**Uncharacterized protein (5564744), Aedes aegypti**

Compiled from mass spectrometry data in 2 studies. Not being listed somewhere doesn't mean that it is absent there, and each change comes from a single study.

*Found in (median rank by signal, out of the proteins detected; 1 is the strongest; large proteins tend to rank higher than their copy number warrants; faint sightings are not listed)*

- testis (Aedes aegypti with Wolbachia pipientis)	rank 330 of 2400 (1 study)
- Aag-2 cells	rank 770 of 1400 (1 study)
- Aag-2 cells (Aedes aegypti with Chikungunya virus)	rank 740 of 1300 (1 study)

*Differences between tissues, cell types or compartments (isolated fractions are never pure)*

- Aedes aegypti; early embryo vs testis: 21x lower (n=3)